# Zea mays ZEAMMB73_Zm00001d046682, Glutaredoxin-dependent peroxiredoxin

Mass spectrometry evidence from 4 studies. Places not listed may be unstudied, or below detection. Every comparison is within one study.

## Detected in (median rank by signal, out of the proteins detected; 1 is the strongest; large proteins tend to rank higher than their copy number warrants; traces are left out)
- leaf  no. 110 of 1500 (1 study)
- root  no. 270 of 980 (2 studies, 160 to 390)

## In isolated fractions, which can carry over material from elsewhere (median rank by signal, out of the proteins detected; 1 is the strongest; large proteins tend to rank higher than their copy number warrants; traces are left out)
- leaf, depleted of abundant proteins  no. 54 of 2100 (1 study)
- root, soluble fraction  no. 160 of 1100 (1 study)